**Macaca mulatta EGK_12095 (Serotransferrin)**

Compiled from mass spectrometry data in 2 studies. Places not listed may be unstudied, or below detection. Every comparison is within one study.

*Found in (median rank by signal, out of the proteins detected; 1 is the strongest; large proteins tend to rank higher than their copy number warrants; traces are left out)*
aqueous humor; #2 of 170 (1 study)
femoral vein; #37 of 3300 (1 study)
thyroid gland; #51 of 5000 (1 study)
ovary; #51 of 4400 (1 study)
aortic arch; #58 of 4800 (1 study)
facial skin; #62 of 3400 (1 study)
fallopian tube; #85 of 6400 (1 study)
cecum; #89 of 6500 (1 study)
pituitary gland; #110 of 7200 (1 study)
femoral artery; #78 of 3500 (1 study)
stomach; #140 of 6600 (1 study)
kidney; #150 of 5900 (1 study)
adrenal gland; #170 of 7100 (1 study)
skin of back; #180 of 5300 (1 study)
heart; #190 of 3300 (1 study)
carotid artery; #250 of 4500 (1 study)
pancreas; #280 of 5300 (1 study)
lung; #330 of 6200 (1 study)
uterus; #320 of 4800 (1 study)
skeletal muscle; #250 of 2000 (1 study)
ileocecum; #630 of 5300 (1 study)
hypothalamus; #760 of 6100 (1 study)
thymus; #840 of 6800 (1 study)
supramarginal gyrus; #820 of 6200 (1 study)
frontal pole; #830 of 6000 (1 study)
superior temporal gyrus; #910 of 6000 (1 study)
duodenum; #970 of 5900 (1 study)
liver; #940 of 4900 (1 study)
spleen; #1200 of 6400 (1 study)
hippocampus; #2200 of 5800 (1 study)

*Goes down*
aqueous humor of rhesus macaques with porcine corneal xenografts; rejection ongoing vs surviving non-rejected graft: 1.7x (n=5)